Dhrs13 – Dehydrogenase/reductase SDR family member 13 in Mus musculus

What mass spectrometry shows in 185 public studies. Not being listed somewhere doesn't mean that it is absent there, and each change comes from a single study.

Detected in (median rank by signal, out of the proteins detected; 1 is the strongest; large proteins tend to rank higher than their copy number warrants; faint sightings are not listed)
• pancreatic cancer organoids  rank 1500 of 5100 (1 study)
• MII oocytes  rank 1800 of 5200 (2 studies, 1500 to 2100)
• T-cell blasts  rank 1800 of 4100 (1 study)
• late 1-cell embryo  rank 2100 of 5200 (2 studies, 1800 to 2400)
• Y1 cells  rank 1800 of 3400 (1 study)
• retina  rank 2600 of 6100 (5 studies, 2100 to 4700)
• full-grown oocytes  rank 1900 of 3400 (1 study)
• primary neurons  rank 3200 of 9200 (1 study)
• cortical neurons (Mus musculus with West Nile virus)  rank 2400 of 4800 (1 study)
• nucleus accumbens  rank 2600 of 5400 (1 study)
• neural stem cells  rank 3000 of 6500 (2 studies, 2300 to 3700)
• MEF cells  rank 2600 of 5100 (1 study)
• cancer-associated fibroblasts  rank 2800 of 5500 (1 study)
• cortical neurons  rank 2800 of 5800 (6 studies, 2400 to 4900)
• pelvis  rank 2900 of 6100 (1 study)
• cardiomyocytes  rank 2800 of 5500 (1 study)
• small cell lung cancer cells  rank 2900 of 5700 (1 study)
• NIH-3T3 cells  rank 3200 of 6800 (3 studies, 2600 to 4300)
• sperm  rank 2500 of 4200 (1 study)
• GT1-7 cells  rank 2400 of 3700 (1 study)
• MutuDC cells  rank 3200 of 6400 (1 study)
• MIN6 cells  rank 3600 of 8300 (1 study)
• oocytes  rank 2400 of 3600 (4 studies, 1200 to 3600)
• hippocampal neurons  rank 3500 of 7300 (2 studies, 3000 to 4000)
• N9 microglia  rank 3300 of 6300 (1 study)
• activated CD4+ T cells  rank 2800 of 4400 (1 study)
• NSC-34 cells  rank 3400 of 6300 (1 study)
• mIMCD-3 cells  rank 3100 of 5100 (2 studies, 2300 to 3800)
• fibroblasts  rank 3500 of 6400 (2 studies, 3200 to 3700)
• small intestine epithelium  rank 3000 of 4900 (1 study)
• cortical astrocytes  rank 3600 of 6500 (1 study)
• colon epithelial cells  rank 3400 of 5800 (4 studies, 2200 to 3600)
• spinal cord stem cell cultures  rank 3200 of 4900 (1 study)
• cerebellum  rank 3600 of 6000 (5 studies, 1800 to 3900)
• testis  rank 4000 of 7800 (2 studies, 3100 to 5000)
• cardiac outflow tract  rank 3700 of 6200 (1 study)
• embryonic fibroblasts  rank 3800 of 6800 (13 studies, middle half 2800 to 4000)
• hepatocytes  rank 4000 of 7100 (2 studies, 3700 to 4300)
• liver  rank 3900 of 6800 (21 studies, middle half 3300 to 4500)
• cytotoxic T cells  rank 3900 of 6600 (5 studies, 3300 to 4100)
• BV-2 cells  rank 3800 of 6200 (3 studies, 3300 to 3800)
• spinal cord macrophages  rank 4400 of 8400 (1 study)
• CD8+ T cells  rank 4000 of 6900 (6 studies, 3200 to 4900)
• intestinal epithelial cells  rank 4200 of 7300 (1 study)
• brain  rank 4100 of 7100 (12 studies, middle half 3200 to 4600)
• thymus  rank 4400 of 8000 (1 study)
• hippocampus  rank 4100 of 7100 (6 studies, 2400 to 5700)
• T cells  rank 4200 of 7400 (1 study)
• immortalized bone marrow-derived macrophages  rank 3700 of 5600 (2 studies, 3100 to 4300)
• lung  rank 4600 of 8400 (5 studies, 3800 to 6100)
• gastruloids  rank 3700 of 5500 (1 study)
• kidney  rank 4300 of 7400 (7 studies, 3700 to 5800)
• Th2 cells  rank 4200 of 7200 (2 studies, 4000 to 4500)
• lung adenocarcinoma cells  rank 3700 of 5500 (1 study)
• heart  rank 3900 of 6000 (3 studies, 3200 to 4400)
• kidney tubules  rank 4000 of 6100 (2 studies, 3700 to 4300)
• Hepa 1-6 cells  rank 4000 of 6100 (2 studies, 2700 to 5300)
• podocytes  rank 4400 of 7400 (1 study)
• mast cells  rank 4200 of 6600 (1 study)
• spermatocytes  rank 4300 of 7000 (1 study)
• Ba/F3 cells  rank 3900 of 5700 (1 study)
• proximal colon  rank 4000 of 5900 (1 study)
• striatum  rank 4800 of 8300 (2 studies, 4400 to 5300)
• distal colon  rank 4100 of 6000 (1 study)
• spermatogonia  rank 4500 of 7300 (1 study)
• muscle stem cells  rank 4400 of 6900 (1 study)
• brown adipose tissue  rank 4700 of 7900 (1 study)
• anterior presomitic mesoderm  rank 4600 of 7500 (1 study)
• thalamus  rank 5000 of 8800 (1 study)
• somites  rank 4700 of 7500 (1 study)
• brain endothelial cells  rank 4600 of 7200 (1 study)
• CD4+ T cells  rank 4700 of 7500 (2 studies, 4400 to 5100)
• forebrain  rank 4800 of 7600 (1 study)
• colon  rank 5300 of 9400 (2 studies, 5300 to 5400)
• cerebral cortex  rank 5100 of 8600 (1 study)
• embryo head  rank 4800 of 7400 (1 study)
• IMG microglial cells  rank 5000 of 7700 (2 studies, 4600 to 5300)
• ovary  rank 5100 of 7900 (1 study)
• hepatoma cells  rank 5300 of 8600 (1 study)
• ML-1 cells  rank 4800 of 7100 (1 study)
• posterior presomitic mesoderm  rank 4900 of 7400 (1 study)
• round spermatids  rank 4900 of 7000 (1 study)
• pancreatic cancer cells  rank 4900 of 7100 (1 study)
• B16-F10 cells  rank 5000 of 7400 (1 study)
• spleen  rank 5400 of 8300 (2 studies, 4800 to 6000)
• thoracic aorta  rank 5300 of 7900 (1 study)
• B cells  rank 5200 of 7500 (1 study)
• blood progenitor cells  rank 5500 of 8300 (1 study)

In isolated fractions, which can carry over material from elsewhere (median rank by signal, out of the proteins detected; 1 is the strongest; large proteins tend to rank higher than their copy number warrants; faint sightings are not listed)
• bone marrow, membranes  rank 1000 of 8900 (1 study)
• liver, mitochondria  rank 510 of 2000 (1 study)
• T-cell blasts, exosomes  rank 880 of 3100 (1 study)
• T-cell blasts, T-cell immunological synaptosomes  rank 980 of 3300 (1 study)

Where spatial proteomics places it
• endoplasmic reticulum and golgi apparatus (UniProt gives secreted)  E14TG2a cells
• endoplasmic reticulum (UniProt gives secreted)  cortical neurons

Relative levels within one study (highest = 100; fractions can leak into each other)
• MII oocytes 100, late 1-cell embryo 94, blastocyst 50, late 2-cell embryo 42, down to morula 17
• BV-2 cells 100, cultured microglia 4, microglia 3
• fractions of neural stem cells: nucleus 100, whole 64, cytosol 35

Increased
• CD19+ B cells sorted from lymph nodes of adult C57BL/6 mice; LPS and IL-4 (24 h) vs naive: quantified only in LPS + IL-4 (n=3)
• B cells purified from lymph nodes of adult C57BL/6 mice; anti-CD40 + IL-4 (40 h) vs naive: quantified only in CD40 + IL-4 (n=3)
• B cells purified from lymph nodes of adult C57BL/6 mice; anti-IgM (40 h) vs naive: quantified only in IgM (n=3)
• B cells purified from lymph nodes of adult C57BL/6 mice; anti-IgM + anti-CD40 (40 h) vs naive: quantified only in IgM + CD40 (n=3)
• B cells purified from lymph nodes of adult C57BL/6 mice; anti-IgM + anti-CD40 + IL-4 (40 h) vs naive: quantified only in IgM + CD40 + IL-4 (n=3)
• B cells purified from lymph nodes of adult C57BL/6 mice; anti-IgM + IL-4 (40 h) vs naive: quantified only in IgM + IL-4 (n=3)
• primary CD4+ T cells from mice transduced with an empty vector; CD3/CD28 activation for 48 h vs non-stimulated, empty vector: 1.6× (n=4)
• CD8+ T cells from wild-type mice; CD3/CD28 stimulation for 48 h vs not stimulated, Foxk1 knockout: 3.8× (n=4)
• EpCAM+ colonic epithelial cells sorted from distal colon of C57BL/6 mice; wild-type C. rodentium-attached cells (6 dpi) vs uninfected: 1.4× (n=3)
• EpCAM+ colonic epithelial cells sorted from distal colon of C57BL/6 mice; CRM12 C. rodentium-attached cells (6 dpi) vs uninfected: 1.4× (n=3)
• mouse embryonic fibroblasts and early iPSC colonies during reprogramming with Yamanaka factors; CYLD-deficient vs wild-type, day 3 of reprogramming: 1.6× (n=3)
• mouse embryonic fibroblasts and early iPSC colonies during reprogramming with Yamanaka factors; CYLD-deficient vs wild-type, day 4 of reprogramming: 1.9× (n=3)
• mouse embryonic fibroblasts and early iPSC colonies during reprogramming with Yamanaka factors; day 3 vs day 0 of reprogramming, CYLD-deficient: 2× (n=3)
• mouse embryonic stem cell-derived gastruloids; 96 h vs 0 h: 1.7× (n=3)
• mouse embryonic stem cell-derived gastruloids; 120 h vs 0 h: 1.5× (n=3)
• hearts of mice; Rbm20-R636Q homozygous (DCM) vs wild type, both given PBS: 1.7× (n=4)
• intestinal epithelial cells isolated from the colon of mice; wild-type Citrobacter rodentium infection vs uninfected: 1.4× (n=2)
• mitochondria isolated from liver of adult C3H/HeJ mice; DEN-induced tumor vs saline-treated liver: 3.1× (n=8)
• mitochondria isolated from liver of adult C3H/HeJ mice; DEN-induced tumor vs nontumor tissue of DEN-treated mice: 3.7× (n=9)
• liver of mice; liver-specific Lonp1 knockout vs wild type: 2.1× (n=3)
• oocytes isolated from mouse ovaries; postnatal day 5 vs day 2: 2.3× (n=6)
• sorted male germ cells from mouse testis; zygotene vs leptotene spermatocytes: 1.7× (n=3)

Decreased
• primary B cells from mouse lymph nodes, activated in culture; rapamycin vs no rapamycin, both with anti-IgM + anti-CD40 + IL-4: 4.5× (n=3)
• blastocysts from C57BL/6J female x PWK/PhJ male mice, cultured in vitro from 8-cell embryos vs full-grown oocytes of C57BL/6J female mice; blastocyst vs full-grown oocyte: quantified only in Full-grown oocyte (n=2)
• brain of C57BL/6J mice; 4 weeks vs 1 week of age: 2× (n=9)
• mitochondria isolated from immortalized mouse brown adipocytes differentiated in culture; Mtch2 siRNA knockdown vs control siRNA: 1.5× (n=4)
• cultured mouse cells with wild-type ZNG1; Beng50 vs untreated, wild-type cells: 1.6× (n=4)
• mouse oocytes and preimplantation embryos; late 2-cell embryo vs late 1-cell embryo: 2.3× (n=3)
• liver of C57BL/6J mice; 4 weeks vs 1 week of age: 1.8× (n=10)
• whole lung of C57BL/6 mice; old (24 months) vs young (3 months): quantified only in young (n=4)
• spleen of C57BL/6J mice; 4 weeks vs 1 week of age: 2.1× (n=10)
• spleen of C57BL/6J mice; 8 weeks vs 4 weeks of age: quantified only in 4 weeks (n=10)

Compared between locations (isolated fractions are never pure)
• extracellular vesicles from mouse 4T1 breast cancer cells; MoVes vs large EVs: 2.1× lower (n=3)
• FACS-sorted cells from mouse embryonic stem cell-derived gastruloids; BFP-positive vs reporter-negative cells: 2.2× lower (n=3)
• Mus musculus nuclear extract; kidney vs liver, ZT7: 2.1× lower (n=3)
• mouse neural stem cells; nucleus vs whole cell input: 1.6× higher (n=4)
• mouse neural stem cells; nucleus vs cytosol: 2.8× higher (n=4)
• Mus musculus T-cell blasts; TIS vs parental cell lysate: 4.2× higher (n=3)
• Mus musculus T-cell blasts; exosomes vs parental cell lysate: 7.2× higher (n=3)
• Mus musculus T-cell blasts; TIS vs parental cell lysate: 6.7× higher (n=3)
• Mus musculus T-cell blasts; exosomes vs parental cell lysate: 2.6× higher (n=3)

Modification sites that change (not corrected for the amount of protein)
• S341 phosphorylation (Q5SS80): mouse Ba/F3 pro-B cells expressing JAK2; ruxolitinib and EPO vs EPO alone, wild-type JAK2: 1.8× lower (n=4)
• S357 phosphorylation (Q5SS80): mouse Ba/F3 pro-B cells expressing JAK2; JAK2 V617F vs wild-type JAK2, both untreated: quantified only in WT untreated (n=4)